# Trim55, Tripartite motif-containing protein 55, Rattus norvegicus [Q5PQN5]

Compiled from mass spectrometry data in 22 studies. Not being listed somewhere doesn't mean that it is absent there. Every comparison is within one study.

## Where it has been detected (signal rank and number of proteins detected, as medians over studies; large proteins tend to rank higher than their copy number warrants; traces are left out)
* primitive heart tube: #910 of 7100 (1 study)
* right atrium: #830 of 5700 (1 study)
* left atrium: #860 of 5600 (1 study)
* right ventricle: #1000 of 5300 (1 study)
* cardiomyocytes: #950 of 3500 (4 studies, 810 to 1100)
* left ventricle: #1200 of 5400 (1 study)
* heart ventricle: #810 of 2100 (1 study)
* atrial cardiomyocytes: #1300 of 4400 (1 study)
* heart: #1400 of 4200 (9 studies, middle half 1100 to 2700)
* skeletal muscle: #1100 of 1700 (1 study)
* heart left ventricle: #1500 of 3300 (3 studies, 930 to 2100)

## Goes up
* membrane-enriched fraction of rat L6 myoblast cell line differentiated into myotubes; 1 day of differentiation vs undifferentiated myoblasts: 2× (n=3)
* membrane-enriched fraction of rat L6 myoblast cell line differentiated into myotubes; 3 days of differentiation vs undifferentiated myoblasts: 3.1× (n=3)
* membrane-enriched fraction of rat L6 myoblast cell line differentiated into myotubes; 7-day myotubes vs undifferentiated myoblasts: 4× (n=3)

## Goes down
* neonatal rat ventricular myocytes in culture; Tbx18 transduction vs GFP transduction: 1.6× (n=5)

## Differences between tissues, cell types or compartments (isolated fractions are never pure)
* Rattus norvegicus; cardiac fibroblasts vs cardiomyocytes: 14× lower (n=3)